Rattus norvegicus Zinc finger protein 740 (Znf740)

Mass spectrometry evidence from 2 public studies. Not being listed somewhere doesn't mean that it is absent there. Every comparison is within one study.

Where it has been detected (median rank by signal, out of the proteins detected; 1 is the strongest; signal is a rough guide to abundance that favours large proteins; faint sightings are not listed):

• INS-1E cells; #3700 of 10000 (1 study)

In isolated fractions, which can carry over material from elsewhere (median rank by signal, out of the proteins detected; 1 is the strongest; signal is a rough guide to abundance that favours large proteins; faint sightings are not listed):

• INS-1E cells, nucleus; #2100 of 9300 (1 study)
• INS-1E cells, membranes; #2300 of 9300 (1 study)

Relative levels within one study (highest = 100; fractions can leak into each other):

• fractions of INS-1E cells: nucleus 100, membranes 82, whole 42

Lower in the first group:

• 24 h after oleic acid vs before treatment, in lung tissue of rats: 2.1x (n=3)

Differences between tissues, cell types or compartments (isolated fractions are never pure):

• membrane fraction vs total lysate, in Rattus norvegicus INS-1E cells: 1.5x higher (n=3)
• nucleus vs total lysate, in Rattus norvegicus INS-1E cells: 2.2x higher (n=3)